**CG15118 (Uncharacterized protein, isoform D), Drosophila melanogaster [A1ZBH1]**

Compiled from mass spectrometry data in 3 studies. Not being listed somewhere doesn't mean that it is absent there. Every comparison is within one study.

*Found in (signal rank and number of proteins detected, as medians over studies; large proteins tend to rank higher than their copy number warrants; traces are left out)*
head [rank 1800 of 5300 (1 study)]
S2R+ cells [rank 2300 of 4200 (1 study)]

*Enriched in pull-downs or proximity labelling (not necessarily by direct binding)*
Toll-8::sYFP2 GFP-Trap pull-down vs control GFP-Trap pull-down without GFP — anti-GFP pull-downs from Drosophila melanogaster embryos — quantified only in Toll-8::sYFP2 (n=3)